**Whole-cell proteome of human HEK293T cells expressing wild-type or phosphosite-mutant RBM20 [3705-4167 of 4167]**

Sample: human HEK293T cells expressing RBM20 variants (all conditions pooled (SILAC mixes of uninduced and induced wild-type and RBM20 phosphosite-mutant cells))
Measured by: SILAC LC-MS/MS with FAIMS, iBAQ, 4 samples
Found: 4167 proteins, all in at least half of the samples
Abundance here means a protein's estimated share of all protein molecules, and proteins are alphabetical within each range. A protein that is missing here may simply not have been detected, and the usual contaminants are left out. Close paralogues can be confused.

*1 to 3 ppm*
ATP-dependent translocase ABCB1 (ABCB1)
BRCA1-A complex subunit Abraxas 1 (ABRAXAS1)
Adhesion G protein-coupled receptor L2 (ADGRL2)
Arf-GAP with GTPase, ANK repeat and PH domain-containing protein 3 (AGAP3/AGAP1)
Ankyrin repeat and SAM domain-containing protein 1A (ANKS1A)
AP-4 complex subunit epsilon-1 (AP4E1)
Rho guanine nucleotide exchange factor 12 (ARHGEF12)
Armadillo-like helical domain-containing protein 3 (ARMH3)
Aspartyl/asparaginyl beta-hydroxylase (ASPH)
Arginyl-tRNA--protein transferase 1 (ATE1)
Ataxin-2 (ATXN2)
BAR/IMD domain-containing adapter protein 2 (BAIAP2)
Nucleosome-remodeling factor subunit BPTF (BPTF)
Bromodomain-containing protein 1 (BRD1)
Calcium/calmodulin-dependent protein kinase type IV (CAMK4)
Calmodulin-regulated spectrin-associated protein 2 (CAMSAP2)
Coiled-coil domain-containing protein 138 (CCDC138)
Centromere protein F (CENPF)
Centromere protein M (CENPM)
Inhibitor of nuclear factor kappa-B kinase subunit alpha (CHUK)
Protein CIP2A (CIP2A)
Polyribonucleotide 5'-hydroxyl-kinase Clp1 (CLP1)
CCR4-NOT transcription complex subunit 8 (CNOT8)
Conserved oligomeric Golgi complex subunit 1 (COG1)
Conserved oligomeric Golgi complex subunit 4 (COG4)
Conserved oligomeric Golgi complex subunit 5 (COG5)
CREB-binding protein (CREBBP)
ATP-dependent RNA helicase DHX33 (DHX33)
Disco-interacting protein 2 homolog A (DIP2A)
Disks large homolog 1 (DLG1)
Kinetochore-associated protein DSN1 homolog (DSN1)
ELL-associated factor 1 (EAF1)
ER membrane protein complex subunit 2 (EMC2)
Epidermal growth factor receptor kinase substrate 8 (EPS8)
Endoplasmic reticulum-Golgi intermediate compartment protein 2 (ERGIC2)
Epithelial splicing regulatory protein 2 (ESRP2)
Exostosin-1 (EXT1/EXTL1)
Fatty acyl-CoA reductase 1 (FAR1)
FERM, ARHGEF and pleckstrin domain-containing protein 1 (FARP1)
F-BAR domain only protein 2 (FCHO2)
FH1/FH2 domain-containing protein 1 (FHOD1)
Fibronectin type-III domain-containing protein 3A (FNDC3A)
GRIP and coiled-coil domain-containing protein 2 (GCC2)
Golgin subfamily B member 1 (GOLGB1)
HAUS augmin-like complex subunit 5 (HAUS5)
Protein deacetylase HDAC6 (HDAC6)
E3 ubiquitin-protein ligase HECTD3 (HECTD3)
Probable E3 ubiquitin-protein ligase HERC4 (HERC4)
E3 ISG15--protein ligase HERC5 (HERC5)
HIRA-interacting protein 3 (HIRIP3)
Integrator complex subunit 1 (INTS1)
Integrator complex subunit 13 (INTS13)
Lysine-specific demethylase 2A (KDM2A)
Lysine-specific demethylase 6A (KDM6A)
Lysine-rich nucleolar protein 1 (KNOP1)
Phosphatidate phosphatase LPIN1 (LPIN1)
Ligand-dependent nuclear receptor-interacting factor 1 (LRIF1)
MAP/microtubule affinity-regulating kinase 3 (MARK3)
Mediator of RNA polymerase II transcription subunit 16 (MED16)
Mediator of RNA polymerase II transcription subunit 30 (MED30)
Mitochondrial ribosome-associated GTPase 1 (MTG1)
Unconventional myosin-Vc (MYO5C)
Neutral cholesterol ester hydrolase 1 (NCEH1)
Neurofibromin (NF1)
Na(+)/H(+) exchange regulatory cofactor NHE-RF2 (NHERF2)
Nipped-B-like protein (NIPBL)
Origin recognition complex subunit 1 (ORC1)
Oxysterol-binding protein-related protein 1 (OSBPL1A)
Osteoclast-stimulating factor 1 (OSTF1)
Paladin (PALD1)
Protocadherin-7 (PCDH7)
Polycomb group RING finger protein 6 (PCGF6)
Phosphorylase b kinase regulatory subunit alpha, liver isoform (PHKA2)
DNA polymerase epsilon catalytic subunit A (POLE)
Protection of telomeres protein 1 (POT1)
Serine/threonine-protein phosphatase 6 regulatory subunit 1 (PPP6R1)
Serine/threonine-protein phosphatase 6 regulatory subunit 2 (PPP6R2)
Paxillin (PXN)
Partner of Y14 and mago (PYM1)
Ras-related protein Rab-1A (RAB1A)
Ras-related protein Rab-28 (RAB28)
RNA-binding protein 6 (RBM6)
ATP-dependent DNA helicase Q5 (RECQL5)
Ribosomal protein S6 kinase alpha-5 (RPS6KA5)
Ribosomal RNA-processing protein 8 (RRP8)
Remodeling and spacing factor 1 (RSF1)
Sacsin (SACS)
Stearoyl-CoA desaturase 5 (SCD5)
Scinderin (SCIN)
Histone-lysine N-methyltransferase SETD1A (SETD1A)
Long-chain fatty acid transport protein 2 (SLC27A2)
SWI/SNF-related matrix-associated actin-dependent regulator of chromatin subfamily A member 2 (SMARCA2)
Structural maintenance of chromosomes protein 6 (SMC6)
Msx2-interacting protein (SPEN)
Proto-oncogene tyrosine-protein kinase Src (SRC)
Suppressor of fused homolog (SUFU)
Serine/threonine-protein kinase TAO1 (TAOK1)
Threonine--tRNA ligase 2, cytoplasmic (TARS3)
tRNA (32-2'-O)-methyltransferase regulator THADA (THADA)
182 kDa tankyrase-1-binding protein (TNKS1BP1)
Tonsoku-like protein (TONSL)
Trafficking protein particle complex subunit 11 (TRAPPC11)
Tripartite motif-containing protein 2 (TRIM2)
Thyroid receptor-interacting protein 11 (TRIP11)
U5 small nuclear ribonucleoprotein TSSC4 (TSSC4)
Tetratricopeptide repeat protein 7B (TTC7B)
Transcription termination factor 2 (TTF2)
Gamma-tubulin complex component 6 (TUBGCP6)
Ubiquitin-associated protein 2 (UBAP2)
E3 ubiquitin-protein ligase UBR1 (UBR1)
Vesicle transport protein USE1 (USE1)
Ubiquitin carboxyl-terminal hydrolase 22 (USP22/USP27X)
Ubiquitin carboxyl-terminal hydrolase 48 (USP48)
Guanine nucleotide exchange factor VAV2 (VAV2)
Transcription cofactor vestigial-like protein 4 (VGLL4)
Vacuolar protein sorting-associated protein 16 homolog (VPS16)
Vacuolar protein sorting-associated protein 52 homolog (VPS52)
von Willebrand factor A domain-containing protein 8 (VWA8)
WD repeat-containing protein 62 (WDR62)
WD and tetratricopeptide repeats protein 1 (WDTC1)
Exportin-6 (XPO6)
Zinc finger CCCH domain-containing protein 4 (ZC3H4)
E3 ubiquitin-protein ligase ZFP91 (ZFP91)
Zinc finger protein 280C (ZNF280C)
Zinc finger protein 512 (ZNF512)
Zinc finger protein 574 (ZNF574)
Zinc finger protein 583 (ZNF583)

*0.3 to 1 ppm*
Acetoacetyl-CoA synthetase (AACS)
AP2-associated protein kinase 1 (AAK1)
Tyrosine-protein kinase ABL1 (ABL1/ABL2)
Actin-like protein 8 (ACTL8)
Double-stranded RNA-specific editase 1 (ADARB1)
ATPase family gene 2 protein homolog B (AFG2B)
Protein argonaute-2 (AGO2)
Cytosolic carboxypeptidase 1 (AGTPBP1)
Ferroptosis suppressor protein 1 (AIFM2)
Angiomotin (AMOT)
Anaphase-promoting complex subunit 1 (ANAPC1)
Protein angel homolog 2 (ANGEL2)
Ankyrin-2 (ANK2)
Apoptotic protease-activating factor 1 (APAF1)
DNA dC->dU-editing enzyme APOBEC-3B (APOBEC3B)
Brefeldin A-inhibited guanine nucleotide-exchange protein 2 (ARFGEF2)
Rho GTPase-activating protein 12 (ARHGAP12)
Rho guanine nucleotide exchange factor 10 (ARHGEF10)
AT-rich interactive domain-containing protein 2 (ARID2)
AT-rich interactive domain-containing protein 4B (ARID4B)
Probable bifunctional dTTP/UTP pyrophosphatase/methyltransferase protein (ASMTL)
Serine-protein kinase ATM (ATM)
Plasma membrane calcium-transporting ATPase 4 (ATP2B4)
Transcriptional regulator ATRX (ATRX)
Ubiquitin carboxyl-terminal hydrolase BAP1 (BAP1)
BRCA1-associated RING domain protein 1 (BARD1)
BBSome complex member BBS2 (BBS2)
BCAS3 microtubule associated cell migration factor (BCAS3)
Breakpoint cluster region protein (BCR)
RecQ-like DNA helicase BLM (BLM)
Bromodomain-containing protein 9 (BRD9)
Fanconi anemia group J protein (BRIP1)
Caspase activity and apoptosis inhibitor 1 (CAAP1)
F-actin-uncapping protein LRRC16A (CARMIL1)
Caskin-2 (CASKIN2)
Cell surface hyaluronidase CEMIP2 (CEMIP2)
Centrosomal protein of 131 kDa (CEP131)
Centrosomal protein of 290 kDa (CEP290)
Centrosomal protein of 97 kDa (CEP97)
Choline/ethanolamine kinase (CHKB)
CLIP-associating protein 1 (CLASP2)
H(+)/Cl(-) exchange transporter 7 (CLCN7)
Metal transporter CNNM3 (CNNM3)
Cochlin (COCH)
Conserved oligomeric Golgi complex subunit 3 (COG3)
Collagen alpha-1(XIV) chain (COL14A1)
Cullin-5 (CUL5)
Ubiquitin carboxyl-terminal hydrolase CYLD (CYLD)
Probable ATP-dependent RNA helicase DDX10 (DDX10)
ATP-dependent RNA helicase DDX51 (DDX51)
Diacylglycerol kinase eta (DGKH)
Protein diaphanous homolog 2 (DIAPH2)
DIS3-like exonuclease 1 (DIS3L)
DnaJ homolog subfamily C member 13 (DNAJC13)
DNA (cytosine-5)-methyltransferase 3B (DNMT3B)
Dedicator of cytokinesis protein 1 (DOCK1)
Dedicator of cytokinesis protein 11 (DOCK11)
Zinc finger protein neuro-d4 (DPF1/DPF3)
Protein C-mannosyl-transferase DPY19L1 (DPY19L1)
Ribonuclease 3 (DROSHA)
Dystonin (DST)
Cytoplasmic dynein 2 heavy chain 1 (DYNC2H1)
Cytoplasmic dynein 2 intermediate chain 2 (DYNC2I2)
Transcription factor COE1 (EBF1/EBF3/EBF2/…)
Protein ECT2 (ECT2)
Egl nine homolog 1 (EGLN1)
Bifunctional epoxide hydrolase 2 (EPHX2)
Epoxide hydrolase 4 (EPHX4)
Exocyst complex component 6 (EXOC6)
Exocyst complex component 6B (EXOC6B)
Exocyst complex component 8 (EXOC8)
Fibrosin-1-like protein (FBRSL1)
F-box/LRR-repeat protein 18 (FBXL18)
L-fucose kinase (FCSK)
FHF complex subunit HOOK interacting protein 2A (FHIP2A/FHIP2B)
Fidgetin-like protein 1 (FIGNL1)
Focadhesin (FOCAD)
Cyclin-G-associated kinase (GAK)
Vitamin K-dependent gamma-carboxylase (GGCX)
Golgin subfamily A member 5 (GOLGA5)
Golgi integral membrane protein 4 (GOLIM4)
GPN-loop GTPase 2 (GPN2)
Beta-adrenergic receptor kinase 1 (GRK2)
Translation factor GUF1, mitochondrial (GUF1)
Histone deacetylase 7 (HDAC7)
Probable E3 ubiquitin-protein ligase HECTD4 (HECTD4)
E3 ubiquitin-protein ligase HERC2 (HERC2)
Huntingtin-interacting protein 1-related protein (HIP1R)
Helicase-like transcription factor (HLTF)
Homer protein homolog 1 (HOMER1)
Insulin-like growth factor 1 receptor (IGF1R)
Inner centromere protein (INCENP)
Tyrosine-protein kinase JAK1 (JAK1)
Kelch repeat and BTB domain-containing protein 6 (KBTBD6/KBTBD7)
Lysine-specific demethylase 3A (KDM3A)
Lysine-specific demethylase 4A (KDM4A)
Lysine-specific demethylase 4B (KDM4B)
Lysine-specific demethylase 5A (KDM5A/KDM5D)
Lysine-specific demethylase 5C (KDM5C)
Kelch-like ECH-associated protein 1 (KEAP1)
Kinesin-like protein KIF13B (KIF13B)
Kinesin-like protein KIF18B (KIF18B)
Kinesin-associated protein 3 (KIFAP3)
Histone-lysine N-methyltransferase 2D (KMT2D)
Kinetochore-associated protein 1 (KNTC1)
LINE-1 retrotransposable element ORF1 protein (L1RE1)
Leukocyte receptor cluster member 8 (LENG8)
Lon protease homolog 2, peroxisomal (LONP2)
Leucine zipper protein 1 (LUZP1)
Mitogen-activated protein kinase kinase kinase kinase 4 (MAP4K4)
Serine/threonine-protein kinase MARK2 (MARK2)
Germinal-center associated nuclear protein (MCM3AP)
Mediator of RNA polymerase II transcription subunit 14 (MED14)
Mediator of RNA polymerase II transcription subunit 23 (MED23)
MAX gene-associated protein (MGA)
Metastasis-associated protein MTA3 (MTA3)
Translation initiation factor IF-3, mitochondrial (MTIF3)
Myotubularin (MTM1)
Phosphatidylinositol-3,5-bisphosphate 3-phosphatase MTMR2 (MTMR2)
Methionine synthase (MTR)
Nicotinate phosphoribosyltransferase (NAPRT)
Nuclear receptor coactivator 7 (NCOA7)
Nidogen-1 (NID1)
Neuropilin-1 (NRP1)
Histone-lysine N-methyltransferase NSD2 (NSD2)
tRNA (cytosine(72)-C(5))-methyltransferase NSUN6 (NSUN6)
Nucleobindin-1 (NUCB1)
Nucleoporin NUP42 (NUP42)
Oxysterol-binding protein-related protein 3 (OSBPL3)
Oxysterol-binding protein-related protein 6 (OSBPL6)
OTU domain-containing protein 4 (OTUD4)
Oxidoreductase NAD-binding domain-containing protein 1 (OXNAD1)
Palladin (PALLD)
Pantothenate kinase 2, mitochondrial (PANK2)
Protein PAT1 homolog 1 (PATL1)
PAX3- and PAX7-binding protein 1 (PAXBP1)
Pericentrin (PCNT)
[Pyruvate dehydrogenase (acetyl-transferring)] kinase isozyme 1, mitochondrial (PDK1)
Phosphatase and actin regulator 4 (PHACTR4)
Lysine-specific demethylase PHF2 (PHF2)
PHD finger protein 3 (PHF3)
Phosphorylase b kinase regulatory subunit beta (PHKB)
Phosphatidylinositol 4-kinase alpha (PI4KA)
Phosphoinositide 3-kinase regulatory subunit 4 (PIK3R4)
Plakophilin-2 (PKP2)
Cytosolic phospholipase A2 (PLA2G4A)
Patatin-like phospholipase domain-containing protein 6 (PNPLA6)
DNA polymerase subunit gamma-1 (POLG)
Liprin-alpha-1 (PPFIA1)
Serine/threonine-protein kinase D1 (PRKD1)
Proline-rich protein 5 (PRR5/ARHGAP8)
PH and SEC7 domain-containing protein 3 (PSD3)
Prostaglandin F2 receptor negative regulator (PTGFRN)
Prostate tumor-overexpressed gene 1 protein (PTOV1)
Tyrosine-protein phosphatase non-receptor type 13 (PTPN13)
Tyrosine-protein phosphatase non-receptor type 14 (PTPN14)
Receptor-type tyrosine-protein phosphatase F (PTPRF)
Ras-related protein Rab-43 (RAB43)
Rab9 effector protein with kelch motifs (RABEPK)
DNA repair and recombination protein RAD54B (RAD54B)
Helicase ARIP4 (RAD54L2)
Retinoic acid-induced protein 1 (RAI1)
Rap guanine nucleotide exchange factor 6 (RAPGEF6)
Putative RNA-binding protein 15B (RBM15B)
All-trans-retinol 13,14-reductase (RETSAT)
Man(5)GlcNAc(2)-PP-dolichol translocation protein RFT1 (RFT1)
DNA-binding protein RFX5 (RFX5)
Chaperone Ric-8A (RIC8A)
Rapamycin-insensitive companion of mTOR (RICTOR)
E3 ubiquitin-protein ligase RNF123 (RNF123)
Rho-associated protein kinase 1 (ROCK1)
Tyrosine-protein kinase transmembrane receptor ROR2 (ROR2)
Regulatory-associated protein of mTOR (RPTOR)
Retinoic acid receptor RXR-beta (RXRB/RXRG)
Protein strawberry notch homolog 1 (SBNO1)
Protein adenylyltransferase SelO, mitochondrial (SELENOO)
Sestrin-2 (SESN2)
Sideroflexin-2 (SFXN2)
Sphingosine-1-phosphate phosphatase 1 (SGPP1)
SH3 domain-containing kinase-binding protein 1 (SH3KBP1)
E3 ubiquitin-protein ligase SHPRH (SHPRH)
Signal-induced proliferation-associated protein 1 (SIPA1)
Mitochondrial glutamate carrier 1 (SLC25A22)
Long-chain fatty acid transport protein 4 (SLC27A4)
Structural maintenance of chromosomes protein 5 (SMC5)
Cytospin-B (SPECC1)
Spectrin beta chain, non-erythrocytic 2 (SPTBN2)
Signal transducer and activator of transcription 5B (STAT5B/STAT5A)
Serine/threonine-protein kinase 38-like (STK38L)
Tyrosine-protein kinase SYK (SYK)
Spectrin repeat containing nuclear envelope protein 2 (SYNE2)
Protein TANC1 (TANC1)
TBC1 domain family member 10B (TBC1D10B)
Tubulin-specific chaperone cofactor E-like protein (TBCEL)
Transcription factor 20 (TCF20)
Tudor domain-containing protein 3 (TDRD3)
Tudor and KH domain-containing protein (TDRKH)
Dimethyladenosine transferase 2, mitochondrial (TFB2M)
Protein timeless homolog (TIMELESS)
DNA topoisomerase 3-beta-1 (TOP3B)
Triple functional domain protein (TRIO)
Thyroid receptor-interacting protein 6 (TRIP6)
Mitochondrial tRNA-specific 2-thiouridylase 1 (TRMU)
Hamartin (TSC1)
Tuberin (TSC2)
Thiosulfate sulfurtransferase (TST)
Terminal uridylyltransferase 7 (TUT7)
Ubiquitin-associated protein 1 (UBAP1)
E3 ubiquitin-protein ligase UHRF2 (UHRF2)
Utrophin (UTRN)
Protein virilizer homolog (VIRMA)
Very low-density lipoprotein receptor (VLDLR)
Intermembrane lipid transfer protein VPS13C (VPS13C)
WD repeat and FYVE domain-containing protein 1 (WDFY1)
WD repeat-containing protein 47 (WDR47)
tRNA (34-2'-O)-methyltransferase regulator WDR6 (WDR6)
Exportin-4 (XPO4)
Zinc finger and BTB domain-containing protein 21 (ZBTB21)
Zinc finger C3HC-type protein 1 (ZC3HC1)
Zinc finger FYVE domain-containing protein 9 (ZFYVE9)
Zinc finger MYM-type protein 4 (ZMYM4)
Zinc finger protein 318 (ZNF318)
Zinc finger protein 592 (ZNF592)
Zinc finger protein 711 (ZNF711)
Zinc finger SWIM domain-containing protein 8 (ZSWIM8)

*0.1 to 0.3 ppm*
Acetyl-CoA carboxylase 2 (ACACB)
Adenylate cyclase type 9 (ADCY9)
Beta-adducin (ADD2)
AF4/FMR2 family member 4 (AFF4)
Protein ELYS (AHCTF1)
A-kinase anchor protein 9 (AKAP9)
Ankyrin-3 (ANK3)
Rho GTPase-activating protein 5 (ARHGAP5)
Rho guanine nucleotide exchange factor 16 (ARHGEF16)
Rho guanine nucleotide exchange factor 40 (ARHGEF40)
Serine/threonine-protein kinase ATR (ATR)
Bridge-like lipid transfer protein family member 2 (BLTP2)
Biorientation of chromosomes in cell division protein 1-like 1 (BOD1L1)
Coiled-coil alpha-helical rod protein 1 (CCHCR1)
Chromatin remodeling regulator CECR2 (CECR2)
Centromere-associated protein E (CENPE)
Centrosome-associated protein 350 (CEP350)
Cingulin (CGN)
Protein capicua homolog (CIC)
Citron Rho-interacting kinase (CIT)
Claspin (CLSPN)
Very large A-kinase anchor protein (CRYBG3)
Chondroitin sulfate proteoglycan 4 (CSPG4)
RNA polymerase II subunit A C-terminal domain phosphatase (CTDP1)
Cullin-7 (CUL7)
Death-associated protein kinase 1 (DAPK1)
DENN domain-containing protein 4C (DENND4C)
Probable ATP-dependent RNA helicase DHX34 (DHX34)
DmX-like protein 1 (DMXL1)
Dedicator of cytokinesis protein 4 (DOCK4)
Erbin (ERBIN)
Exocyst complex component 3 (EXOC3)
Constitutive coactivator of PPAR-gamma-like protein 2 (FAM120C)
Protein fem-1 homolog B (FEM1B)
Glycerol-3-phosphate acyltransferase 1, mitochondrial (GPAM)
E3 ubiquitin-protein ligase HECW2 (HECW2)
Probable helicase with zinc finger domain (HELZ)
Probable E3 ubiquitin-protein ligase HERC1 (HERC1)
Integrator complex subunit 2 (INTS2)
Inositol 1,4,5-trisphosphate-gated calcium channel ITPR1 (ITPR1)
Histone acetyltransferase KAT6A (KAT6A)
Protein moonraker (KIAA0753)
Kinesin-like protein KIF14 (KIF14)
Laminin subunit alpha-5 (LAMA5/LAMA3)
Large subunit GTPase 1 homolog (LSG1)
Mitogen-activated protein kinase kinase kinase 4 (MAP3K4)
Mitogen-activated protein kinase kinase kinase 7 (MAP3K7)
Meiosis regulator and mRNA stability factor 1 (MARF1)
Mitofusin-1 (MFN1)
Melanoma inhibitory activity protein 2 (MIA2)
Unconventional myosin-XVIIIa (MYO18A)
Unconventional myosin-IXb (MYO9B)
NBAS subunit of NRZ tethering complex (NBAS)
Neurobeachin-like protein 2 (NBEAL2)
Nuclear receptor corepressor 1 (NCOR1)
NF-kappa-B inhibitor epsilon (NFKBIE)
NLR family member X1 (NLRX1)
Carboxyl-terminal PDZ ligand of neuronal nitric oxide synthase protein (NOS1AP)
Centriole and centriolar satellite protein OFD1 (OFD1)
Partitioning defective 3 homolog (PARD3)
Pre-mRNA cleavage complex 2 protein Pcf11 (PCF11)
Peroxisomal ATPase PEX6 (PEX6)
Phospholipase D1 (PLD1)
GDP-fucose protein O-fucosyltransferase 2 (POFUT2)
Protein kinase C iota type (PRKCI)
Receptor-type tyrosine-protein phosphatase S (PTPRS/PTPRD)
Glutamine and serine-rich protein 1 (QSER1)
Ral GTPase-activating protein subunit alpha-1 (RALGAPA1)
Ral GTPase-activating protein subunit alpha-2 (RALGAPA2)
Roundabout homolog 1 (ROBO1)
RNA polymerase I-specific transcription initiation factor RRN3 (RRN3)
Myotubularin-related protein 5 (SBF1)
Probable helicase senataxin (SETX)
Shugoshin 2 (SGO2)
SLAIN motif-containing protein 2 (SLAIN2)
Structural maintenance of chromosomes protein 1B (SMC1B)
Protein Spindly (SPDL1)
tRNA (guanosine(18)-2'-O)-methyltransferase TARBP1 (TARBP1)
Rho guanine nucleotide exchange factor TIAM1 (TIAM1)
Trinucleotide repeat-containing gene 6A protein (TNRC6A)
Trinucleotide repeat-containing gene 6B protein (TNRC6B)
TP53-binding protein 1 (TP53BP1)
Titin (TTN)
Unhealthy ribosome biogenesis protein 2 homolog (URB2)
Vacuolar protein sorting-associated protein 41 homolog (VPS41)
WD repeat-containing protein 11 (WDR11)
WD repeat-containing protein 19 (WDR19)
WD repeat-containing protein WRAP73 (WRAP73)
5'-3' exoribonuclease 1 (XRN1)
YY1-associated protein 1 (YY1AP1/GON4L)
Zinc finger MYM-type protein 2 (ZMYM2)
Zinc finger protein 362 (ZNF362)

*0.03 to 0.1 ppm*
Adenomatous polyposis coli protein (APC)
Rho guanine nucleotide exchange factor 11 (ARHGEF11)
Abnormal spindle-like microcephaly-associated protein (ASPM)
BCL-6 corepressor (BCOR)
TATA-binding protein-associated factor 172 (BTAF1)
Chromodomain-helicase-DNA-binding protein 7 (CHD7)
Protein diaphanous homolog 3 (DIAPH3)
3'-5' exoribonuclease HELZ2 (HELZ2)
Huntingtin (HTT)
Inositol 1,4,5-trisphosphate-gated calcium channel ITPR2 (ITPR2)
Histone-lysine N-methyltransferase 2B (KMT2B)
Prolow-density lipoprotein receptor-related protein 1 (LRP1)
[F-actin]-monooxygenase MICAL3 (MICAL3)
E3 ubiquitin-protein ligase MYCBP2 (MYCBP2)
Plakophilin-4 (PKP4)
Signal-induced proliferation-associated 1-like protein 1 (SIPA1L1)
Serine/threonine-protein kinase SMG1 (SMG1)
Telomerase-binding protein EST1A (SMG6)
Zinc finger CCCH domain-containing protein 13 (ZC3H13)